# Ribosomal RNA small subunit methyltransferase B (rsmB) in Pseudomonas aeruginosa

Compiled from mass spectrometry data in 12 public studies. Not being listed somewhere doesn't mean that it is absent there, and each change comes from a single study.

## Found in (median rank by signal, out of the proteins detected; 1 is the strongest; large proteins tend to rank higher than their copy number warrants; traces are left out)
• cultured cells (Pseudomonas aeruginosa with Pseudomonas phage WCHPA-P1) — #810 of 3400 (1 study)
• cultured cells (Pseudomonas aeruginosa with Pseudomonas phage phiKZ) — #1200 of 3000 (2 studies, 1100 to 1400)
• cultured cells — #1400 of 3100 (8 studies, middle half 1300 to 1600)

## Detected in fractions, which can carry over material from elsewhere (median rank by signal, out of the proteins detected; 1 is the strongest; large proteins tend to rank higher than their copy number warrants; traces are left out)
• cultured cells, extracellular vesicles — #510 of 1800 (1 study)

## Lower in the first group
• carbenicillin (4 h) vs untreated 4 h control — Pseudomonas aeruginosa clinical isolate LESB58 grown in cation-adjusted Mueller-Hinton broth — 2.9× (n=4)

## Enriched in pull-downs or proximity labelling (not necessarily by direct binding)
• heme probe IW39 vs DMSO, cells grown in minimal medium — probe-labelled, biotin-enriched proteins from Pseudomonas aeruginosa PAO1 cells — 3× (n=4)